# Proteome of human iPSC-derived hepatocyte-like cells (isogenic control) [1-195 of 5857]

Human induced pluripotent stem cells were differentiated into hepatocyte-like cells in three stages. Activin A with a brief pulse of a WNT activator first produced definitive endoderm, DMSO-containing medium then gave hepatic endoderm, and maturation medium supplied HGF, oncostatin M, dexamethasone, insulin and fetal bovine serum. Whole-cell proteins were measured by label-free data-independent mass spectrometry. These are control cells for a MIC13 variant model of mitochondrial hepato-encephalopathy.

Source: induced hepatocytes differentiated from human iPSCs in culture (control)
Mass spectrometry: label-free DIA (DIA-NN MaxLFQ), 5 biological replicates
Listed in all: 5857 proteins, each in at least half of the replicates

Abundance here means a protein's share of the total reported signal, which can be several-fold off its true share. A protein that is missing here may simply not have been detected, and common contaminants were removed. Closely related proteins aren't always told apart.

{"rank": 1, "symbol": "ACTG1", "description": "Actin, cytoplasmic 2", "share (%)": 1.9}
{"rank": 2, "symbol": "ANXA2", "description": "Annexin A2", "share (%)": 1.3}
{"rank": 3, "symbol": "SERPINH1", "description": "Serpin H1", "share (%)": 1.1}
{"rank": 4, "symbol": "PRDX3", "description": "Thioredoxin-dependent peroxide reductase, mitochondrial", "share (%)": 1}
{"rank": 5, "symbol": "TPM4", "description": "Tropomyosin alpha-4 chain", "share (%)": 1}
{"rank": 6, "symbol": "KRT8", "description": "Keratin, type II cytoskeletal 8", "share (%)": 0.95}
{"rank": 7, "symbol": "MDH2", "description": "Malate dehydrogenase, mitochondrial", "share (%)": 0.68}
{"rank": 8, "symbol": "ATP5F1A", "description": "ATP synthase F(1) complex subunit alpha, mitochondrial", "share (%)": 0.64}
{"rank": 9, "symbol": "ATP5F1B", "description": "ATP synthase F(1) complex subunit beta, mitochondrial", "share (%)": 0.64}
{"rank": 10, "symbol": "P4HB", "description": "Protein disulfide-isomerase", "share (%)": 0.63}
{"rank": 11, "symbol": "SLC25A3", "description": "Solute carrier family 25 member 3", "share (%)": 0.61}
{"rank": 12, "symbol": "AK4", "description": "Adenylate kinase 4, mitochondrial", "share (%)": 0.56}
{"rank": 13, "symbol": "PRDX1", "description": "Peroxiredoxin-1", "share (%)": 0.53}
{"rank": 14, "symbol": "CTSC", "description": "Dipeptidyl peptidase 1", "share (%)": 0.53}
{"rank": 15, "symbol": "CTSB", "description": "Cathepsin B", "share (%)": 0.52}
{"rank": 16, "symbol": "HSPA5", "description": "Endoplasmic reticulum chaperone BiP", "share (%)": 0.52}
{"rank": 17, "symbol": "TUBB4B", "description": "Tubulin beta-4B chain", "share (%)": 0.49}
{"rank": 18, "symbol": "KRT18", "description": "Keratin, type I cytoskeletal 18", "share (%)": 0.45}
{"rank": 19, "symbol": "TUBA1C", "description": "Tubulin alpha-1C chain", "share (%)": 0.45}
{"rank": 20, "symbol": "HSPE1", "description": "10 kDa heat shock protein, mitochondrial", "share (%)": 0.45}
{"rank": 21, "symbol": "HSPD1", "description": "60 kDa heat shock protein, mitochondrial", "share (%)": 0.43}
{"rank": 22, "symbol": "SLC3A2", "description": "Amino acid transporter heavy chain SLC3A2", "share (%)": 0.41}
{"rank": 23, "symbol": "CALM1/CALM2/CALM3", "description": "Calmodulin-1", "share (%)": 0.39}
{"rank": 24, "symbol": "SLC25A6", "description": "ADP/ATP translocase 3", "share (%)": 0.39}
{"rank": 25, "symbol": "GLUD1", "description": "Glutamate dehydrogenase 1, mitochondrial", "share (%)": 0.38}
{"rank": 26, "symbol": "CYC1", "description": "Cytochrome c1, heme protein, mitochondrial", "share (%)": 0.36}
{"rank": 27, "symbol": "VAT1", "description": "Synaptic vesicle membrane protein VAT-1 homolog", "share (%)": 0.35}
{"rank": 28, "symbol": "CTSD", "description": "Cathepsin D", "share (%)": 0.35}
{"rank": 29, "symbol": "HSP90B1", "description": "Endoplasmin", "share (%)": 0.35}
{"rank": 30, "symbol": "PDIA3", "description": "Protein disulfide-isomerase A3", "share (%)": 0.34}
{"rank": 31, "symbol": "ACAA2", "description": "3-ketoacyl-CoA thiolase, mitochondrial", "share (%)": 0.31}
{"rank": 32, "symbol": "CYB5A", "description": "Cytochrome b5", "share (%)": 0.31}
{"rank": 33, "symbol": "HSPA8", "description": "Heat shock cognate 71 kDa protein", "share (%)": 0.31}
{"rank": 34, "symbol": "PDIA4", "description": "Protein disulfide-isomerase A4", "share (%)": 0.31}
{"rank": 35, "symbol": "PDIA6", "description": "Protein disulfide-isomerase A6", "share (%)": 0.31}
{"rank": 36, "symbol": "HSD17B4", "description": "Peroxisomal multifunctional enzyme type 2", "share (%)": 0.3}
{"rank": 37, "symbol": "HNRNPA1", "description": "Heterogeneous nuclear ribonucleoprotein A1", "share (%)": 0.29}
{"rank": 38, "symbol": "HSPA9", "description": "Stress-70 protein, mitochondrial", "share (%)": 0.29}
{"rank": 39, "symbol": "KRT19", "description": "Keratin, type I cytoskeletal 19", "share (%)": 0.28}
{"rank": 40, "symbol": "ATP5IF1", "description": "ATPase inhibitor, mitochondrial", "share (%)": 0.28}
{"rank": 41, "symbol": "PRKCSH", "description": "Glucosidase 2 subunit beta", "share (%)": 0.28}
{"rank": 42, "symbol": "HMGCS2", "description": "Hydroxymethylglutaryl-CoA synthase, mitochondrial", "share (%)": 0.27}
{"rank": 43, "symbol": "ATP5F1C", "description": "ATP synthase F(1) complex subunit gamma, mitochondrial", "share (%)": 0.27}
{"rank": 44, "symbol": "RAP1A", "description": "Ras-related protein Rap-1A", "share (%)": 0.26}
{"rank": 45, "symbol": "COX4I1", "description": "Cytochrome c oxidase subunit 4 isoform 1, mitochondrial", "share (%)": 0.26}
{"rank": 46, "symbol": "UQCRH", "description": "Cytochrome b-c1 complex subunit 6, mitochondrial", "share (%)": 0.25}
{"rank": 47, "symbol": "VCP", "description": "Transitional endoplasmic reticulum ATPase", "share (%)": 0.25}
{"rank": 48, "symbol": "ATP1A1", "description": "Sodium/potassium-transporting ATPase subunit alpha-1", "share (%)": 0.24}
{"rank": 49, "symbol": "H1-3", "description": "Histone H1.3", "share (%)": 0.24}
{"rank": 50, "symbol": "RPN1", "description": "Dolichyl-diphosphooligosaccharide--protein glycosyltransferase subunit 1", "share (%)": 0.24}
{"rank": 51, "symbol": "ENO1", "description": "Alpha-enolase", "share (%)": 0.24}
{"rank": 52, "symbol": "PSAP", "description": "Prosaposin", "share (%)": 0.23}
{"rank": 53, "symbol": "S100A16", "description": "Protein S100-A16", "share (%)": 0.23}
{"rank": 54, "symbol": "UQCRFS1", "description": "Cytochrome b-c1 complex subunit Rieske, mitochondrial", "share (%)": 0.22}
{"rank": 55, "symbol": "ALDH2", "description": "Aldehyde dehydrogenase, mitochondrial", "share (%)": 0.22}
{"rank": 56, "symbol": "S100A14", "description": "Protein S100-A14", "share (%)": 0.22}
{"rank": 57, "symbol": "ARF1", "description": "ADP-ribosylation factor 1", "share (%)": 0.22}
{"rank": 58, "symbol": "FLNB", "description": "Filamin-B", "share (%)": 0.22}
{"rank": 59, "symbol": "HSP90AB1", "description": "Heat shock protein HSP 90-beta", "share (%)": 0.21}
{"rank": 60, "symbol": "P4HA1", "description": "Prolyl 4-hydroxylase subunit alpha-1", "share (%)": 0.21}
{"rank": 61, "symbol": "IDH1", "description": "Isocitrate dehydrogenase [NADP] cytoplasmic", "share (%)": 0.21}
{"rank": 62, "symbol": "SLC2A3", "description": "Solute carrier family 2, facilitated glucose transporter member 3", "share (%)": 0.2}
{"rank": 63, "symbol": "RAB11B", "description": "Ras-related protein Rab-11B", "share (%)": 0.2}
{"rank": 64, "symbol": "YWHAZ", "description": "14-3-3 protein zeta/delta", "share (%)": 0.2}
{"rank": 65, "symbol": "BSG", "description": "Basigin", "share (%)": 0.2}
{"rank": 66, "symbol": "APOE", "description": "Apolipoprotein E", "share (%)": 0.2}
{"rank": 67, "symbol": "H1-5", "description": "Histone H1.5", "share (%)": 0.2}
{"rank": 68, "symbol": "ALDH6A1", "description": "Methylmalonate-semialdehyde/malonate-semialdehyde dehydrogenase [acylating], mitochondrial", "share (%)": 0.2}
{"rank": 69, "symbol": "IDH2", "description": "Isocitrate dehydrogenase [NADP], mitochondrial", "share (%)": 0.2}
{"rank": 70, "symbol": "GATM", "description": "Glycine amidinotransferase, mitochondrial", "share (%)": 0.2}
{"rank": 71, "symbol": "HNRNPA2B1", "description": "Heterogeneous nuclear ribonucleoproteins A2/B1", "share (%)": 0.2}
{"rank": 72, "symbol": "LDHB", "description": "L-lactate dehydrogenase B chain", "share (%)": 0.19}
{"rank": 73, "symbol": "ATP5PO", "description": "ATP synthase peripheral stalk subunit OSCP, mitochondrial", "share (%)": 0.19}
{"rank": 74, "symbol": "ACTA1", "description": "Actin, alpha skeletal muscle", "share (%)": 0.19}
{"rank": 75, "symbol": "VIM", "description": "Vimentin", "share (%)": 0.19}
{"rank": 76, "symbol": "ENO3", "description": "Beta-enolase", "share (%)": 0.19}
{"rank": 77, "symbol": "GANAB", "description": "Neutral alpha-glucosidase AB", "share (%)": 0.19}
{"rank": 78, "symbol": "MFGE8", "description": "Lactadherin", "share (%)": 0.18}
{"rank": 79, "symbol": "RPSA", "description": "Small ribosomal subunit protein uS2", "share (%)": 0.18}
{"rank": 80, "symbol": "CALR", "description": "Calreticulin", "share (%)": 0.18}
{"rank": 81, "symbol": "SNRPG", "description": "Small nuclear ribonucleoprotein G", "share (%)": 0.18}
{"rank": 82, "symbol": "PRDX4", "description": "Peroxiredoxin-4", "share (%)": 0.18}
{"rank": 83, "symbol": "HNRNPC", "description": "Heterogeneous nuclear ribonucleoproteins C1/C2", "share (%)": 0.18}
{"rank": 84, "symbol": "RPL3", "description": "Large ribosomal subunit protein uL3", "share (%)": 0.18}
{"rank": 85, "symbol": "ALDOA", "description": "Fructose-bisphosphate aldolase A", "share (%)": 0.18}
{"rank": 86, "symbol": "EZR", "description": "Ezrin", "share (%)": 0.18}
{"rank": 87, "symbol": "ATP5PB", "description": "ATP synthase peripheral stalk subunit b, mitochondrial", "share (%)": 0.17}
{"rank": 88, "symbol": "OAT", "description": "Ornithine aminotransferase, mitochondrial", "share (%)": 0.17}
{"rank": 89, "symbol": "RPS7", "description": "Small ribosomal subunit protein eS7", "share (%)": 0.17}
{"rank": 90, "symbol": "TPP1", "description": "Tripeptidyl-peptidase 1", "share (%)": 0.17}
{"rank": 91, "symbol": "CKM", "description": "Creatine kinase M-type", "share (%)": 0.16}
{"rank": 92, "symbol": "AHNAK", "description": "Neuroblast differentiation-associated protein AHNAK", "share (%)": 0.16}
{"rank": 93, "symbol": "RPL8", "description": "Large ribosomal subunit protein uL2", "share (%)": 0.16}
{"rank": 94, "symbol": "RPS29", "description": "Small ribosomal subunit protein uS14", "share (%)": 0.16}
{"rank": 95, "symbol": "TUFM", "description": "Elongation factor Tu, mitochondrial", "share (%)": 0.16}
{"rank": 96, "symbol": "ALDH1A1", "description": "Aldehyde dehydrogenase 1A1", "share (%)": 0.16}
{"rank": 97, "symbol": "ECH1", "description": "Delta(3,5)-Delta(2,4)-dienoyl-CoA isomerase, mitochondrial", "share (%)": 0.16}
{"rank": 98, "symbol": "RPS8", "description": "Small ribosomal subunit protein eS8", "share (%)": 0.16}
{"rank": 99, "symbol": "MYH9", "description": "Myosin-9", "share (%)": 0.15}
{"rank": 100, "symbol": "CANX", "description": "Calnexin", "share (%)": 0.15}
{"rank": 101, "symbol": "RPS9", "description": "Small ribosomal subunit protein uS4", "share (%)": 0.15}
{"rank": 102, "symbol": "RAB1A", "description": "Ras-related protein Rab-1A", "share (%)": 0.15}
{"rank": 103, "symbol": "RPS23", "description": "Small ribosomal subunit protein uS12", "share (%)": 0.15}
{"rank": 104, "symbol": "RPL7A", "description": "Large ribosomal subunit protein eL8", "share (%)": 0.15}
{"rank": 105, "symbol": "RACK1", "description": "Small ribosomal subunit protein RACK1", "share (%)": 0.15}
{"rank": 106, "symbol": "PFN1", "description": "Profilin-1", "share (%)": 0.15}
{"rank": 107, "symbol": "MYL6", "description": "Myosin light polypeptide 6", "share (%)": 0.15}
{"rank": 108, "symbol": "ETFB", "description": "Electron transfer flavoprotein subunit beta", "share (%)": 0.14}
{"rank": 109, "symbol": "FLNA", "description": "Filamin-A", "share (%)": 0.14}
{"rank": 110, "symbol": "F11R", "description": "Junctional adhesion molecule A", "share (%)": 0.14}
{"rank": 111, "symbol": "PHB2", "description": "Prohibitin-2", "share (%)": 0.14}
{"rank": 112, "symbol": "CKAP4", "description": "Cytoskeleton-associated protein 4", "share (%)": 0.14}
{"rank": 113, "symbol": "RHOA", "description": "Transforming protein RhoA", "share (%)": 0.14}
{"rank": 114, "symbol": "RAB15", "description": "Ras-related protein Rab-15", "share (%)": 0.14}
{"rank": 115, "symbol": "TECR", "description": "Very-long-chain enoyl-CoA reductase", "share (%)": 0.14}
{"rank": 116, "symbol": "PPIB", "description": "Peptidyl-prolyl cis-trans isomerase B", "share (%)": 0.13}
{"rank": 117, "symbol": "RPL21", "description": "Large ribosomal subunit protein eL21", "share (%)": 0.13}
{"rank": 118, "symbol": "UQCRC1", "description": "Cytochrome b-c1 complex subunit 1, mitochondrial", "share (%)": 0.13}
{"rank": 119, "symbol": "REEP6", "description": "Receptor expression-enhancing protein 6", "share (%)": 0.13}
{"rank": 120, "symbol": "EEF1A1/EEF1A1P5", "description": "Elongation factor 1-alpha 1", "share (%)": 0.13}
{"rank": 121, "symbol": "VDAC2", "description": "Non-selective voltage-gated ion channel VDAC2", "share (%)": 0.13}
{"rank": 122, "symbol": "RPL7", "description": "Large ribosomal subunit protein uL30", "share (%)": 0.13}
{"rank": 123, "symbol": "CALU", "description": "Calumenin", "share (%)": 0.13}
{"rank": 124, "symbol": "GAPDH", "description": "Glyceraldehyde-3-phosphate dehydrogenase", "share (%)": 0.13}
{"rank": 125, "symbol": "RPS3", "description": "Small ribosomal subunit protein uS3", "share (%)": 0.12}
{"rank": 126, "symbol": "NIPSNAP1", "description": "Protein NipSnap homolog 1", "share (%)": 0.12}
{"rank": 127, "symbol": "ATP5PD", "description": "ATP synthase peripheral stalk subunit d, mitochondrial", "share (%)": 0.12}
{"rank": 128, "symbol": "HNRNPK", "description": "Heterogeneous nuclear ribonucleoprotein K", "share (%)": 0.12}
{"rank": 129, "symbol": "ERP44", "description": "Endoplasmic reticulum resident protein 44", "share (%)": 0.12}
{"rank": 130, "symbol": "ERP29", "description": "Endoplasmic reticulum resident protein 29", "share (%)": 0.12}
{"rank": 131, "symbol": "HNRNPU", "description": "Heterogeneous nuclear ribonucleoprotein U", "share (%)": 0.12}
{"rank": 132, "symbol": "ALDH18A1", "description": "Delta-1-pyrroline-5-carboxylate synthase", "share (%)": 0.12}
{"rank": 133, "symbol": "TMED9", "description": "Transmembrane emp24 domain-containing protein 9", "share (%)": 0.12}
{"rank": 134, "symbol": "SFXN1", "description": "Sideroflexin-1", "share (%)": 0.12}
{"rank": 135, "symbol": "SRSF4", "description": "Serine/arginine-rich splicing factor 4", "share (%)": 0.12}
{"rank": 136, "symbol": "GSTP1", "description": "Glutathione S-transferase P", "share (%)": 0.12}
{"rank": 137, "symbol": "MIF", "description": "Macrophage migration inhibitory factor", "share (%)": 0.12}
{"rank": 138, "symbol": "VAPA", "description": "Vesicle-associated membrane protein-associated protein A", "share (%)": 0.12}
{"rank": 139, "symbol": "CKB", "description": "Creatine kinase B-type", "share (%)": 0.12}
{"rank": 140, "symbol": "PCBP1", "description": "Poly(rC)-binding protein 1", "share (%)": 0.11}
{"rank": 141, "symbol": "LMAN1", "description": "Protein ERGIC-53", "share (%)": 0.11}
{"rank": 142, "symbol": "ATP1B1", "description": "Sodium/potassium-transporting ATPase subunit beta-1", "share (%)": 0.11}
{"rank": 143, "symbol": "ATP5F1E", "description": "ATP synthase F(1) complex subunit epsilon, mitochondrial", "share (%)": 0.11}
{"rank": 144, "symbol": "HNRNPD", "description": "Heterogeneous nuclear ribonucleoprotein D0", "share (%)": 0.11}
{"rank": 145, "symbol": "TPM1", "description": "Tropomyosin alpha-1 chain", "share (%)": 0.11}
{"rank": 146, "symbol": "LMAN2", "description": "Vesicular integral-membrane protein VIP36", "share (%)": 0.11}
{"rank": 147, "symbol": "TRAP1", "description": "Heat shock protein 75 kDa, mitochondrial", "share (%)": 0.11}
{"rank": 148, "symbol": "RPL27A", "description": "Large ribosomal subunit protein uL15", "share (%)": 0.11}
{"rank": 149, "symbol": "GSTA2", "description": "Glutathione S-transferase A2", "share (%)": 0.11}
{"rank": 150, "symbol": "PDHA1", "description": "Pyruvate dehydrogenase E1 component subunit alpha, somatic form, mitochondrial", "share (%)": 0.11}
{"rank": 151, "symbol": "HNRNPM", "description": "Heterogeneous nuclear ribonucleoprotein M", "share (%)": 0.11}
{"rank": 152, "symbol": "PSMA6", "description": "Proteasome subunit alpha type-6", "share (%)": 0.11}
{"rank": 153, "symbol": "PSMA1", "description": "Proteasome subunit alpha type-1", "share (%)": 0.11}
{"rank": 154, "symbol": "S100A10", "description": "Protein S100-A10", "share (%)": 0.11}
{"rank": 155, "symbol": "PYCR1", "description": "Pyrroline-5-carboxylate reductase 1, mitochondrial", "share (%)": 0.11}
{"rank": 156, "symbol": "SEC22B", "description": "Vesicle-trafficking protein SEC22b", "share (%)": 0.11}
{"rank": 157, "symbol": "GRN", "description": "Progranulin", "share (%)": 0.11}
{"rank": 158, "symbol": "ACO2", "description": "Aconitate hydratase, mitochondrial", "share (%)": 0.11}
{"rank": 159, "symbol": "CLTC", "description": "Clathrin heavy chain 1", "share (%)": 0.11}
{"rank": 160, "symbol": "PLIN2", "description": "Perilipin-2", "share (%)": 0.11}
{"rank": 161, "symbol": "PGRMC1", "description": "Membrane-associated progesterone receptor component 1", "share (%)": 0.11}
{"rank": 162, "symbol": "SPARC", "description": "SPARC", "share (%)": 0.11}
{"rank": 163, "symbol": "ACAA1", "description": "3-ketoacyl-CoA thiolase, peroxisomal", "share (%)": 0.11}
{"rank": 164, "symbol": "GSTA1", "description": "Glutathione S-transferase A1", "share (%)": 0.1}
{"rank": 165, "symbol": "NME2", "description": "Nucleoside diphosphate kinase B", "share (%)": 0.1}
{"rank": 166, "symbol": "EEF2", "description": "Elongation factor 2", "share (%)": 0.1}
{"rank": 167, "symbol": "GLB1", "description": "Beta-galactosidase", "share (%)": 0.1}
{"rank": 168, "symbol": "SCO1", "description": "Protein SCO1 homolog, mitochondrial", "share (%)": 0.1}
{"rank": 169, "symbol": "CALD1", "description": "Caldesmon", "share (%)": 0.1}
{"rank": 170, "symbol": "RCN1", "description": "Reticulocalbin-1", "share (%)": 0.1}
{"rank": 171, "symbol": "RPL14", "description": "Large ribosomal subunit protein eL14", "share (%)": 0.1}
{"rank": 172, "symbol": "RPLP0", "description": "Large ribosomal subunit protein uL10", "share (%)": 0.1}
{"rank": 173, "symbol": "SEPTIN2", "description": "Septin-2", "share (%)": 0.1}
{"rank": 174, "symbol": "RPL27", "description": "Large ribosomal subunit protein eL27", "share (%)": 0.099}
{"rank": 175, "symbol": "RPS19", "description": "Small ribosomal subunit protein eS19", "share (%)": 0.099}
{"rank": 176, "symbol": "SLC25A1", "description": "Tricarboxylate transport protein, mitochondrial", "share (%)": 0.098}
{"rank": 177, "symbol": "COPB2", "description": "Coatomer subunit beta'", "share (%)": 0.098}
{"rank": 178, "symbol": "HEXB", "description": "Beta-hexosaminidase subunit beta", "share (%)": 0.098}
{"rank": 179, "symbol": "CS", "description": "Citrate synthase, mitochondrial", "share (%)": 0.098}
{"rank": 180, "symbol": "ANXA6", "description": "Annexin A6", "share (%)": 0.097}
{"rank": 181, "symbol": "AK3", "description": "GTP:AMP phosphotransferase AK3, mitochondrial", "share (%)": 0.097}
{"rank": 182, "symbol": "NHERF1", "description": "Na(+)/H(+) exchange regulatory cofactor NHE-RF1", "share (%)": 0.096}
{"rank": 183, "symbol": "NONO", "description": "Non-POU domain-containing octamer-binding protein", "share (%)": 0.096}
{"rank": 184, "symbol": "ATP5F1D", "description": "ATP synthase F(1) complex subunit delta, mitochondrial", "share (%)": 0.095}
{"rank": 185, "symbol": "TUBB", "description": "Tubulin beta chain", "share (%)": 0.095}
{"rank": 186, "symbol": "TMED10", "description": "Transmembrane emp24 domain-containing protein 10", "share (%)": 0.095}
{"rank": 187, "symbol": "RPN2", "description": "Dolichyl-diphosphooligosaccharide--protein glycosyltransferase subunit 2", "share (%)": 0.095}
{"rank": 188, "symbol": "CTNND1", "description": "Catenin delta-1", "share (%)": 0.095}
{"rank": 189, "symbol": "MLEC", "description": "Malectin", "share (%)": 0.093}
{"rank": 190, "symbol": "HADHB", "description": "Trifunctional enzyme subunit beta, mitochondrial", "share (%)": 0.093}
{"rank": 191, "symbol": "CTNNB1", "description": "Catenin beta-1", "share (%)": 0.093}
{"rank": 192, "symbol": "CTNNA1", "description": "Catenin alpha-1", "share (%)": 0.093}
{"rank": 193, "symbol": "PCK2", "description": "Phosphoenolpyruvate carboxykinase [GTP], mitochondrial", "share (%)": 0.092}
{"rank": 194, "symbol": "HNRNPF", "description": "Heterogeneous nuclear ribonucleoprotein F", "share (%)": 0.092}
{"rank": 195, "symbol": "CAT", "description": "Catalase", "share (%)": 0.092}

Epithelial keratins 8, 18 and 19 rank high, and so do mitochondrial metabolic enzymes such as glutamate dehydrogenase, the ketogenic enzyme HMGCS2 and the β-oxidation thiolase ACAA2. Stem-cell-derived hepatocytes are generally immature and fetal-like compared with adult liver. The maturation medium contained bovine serum.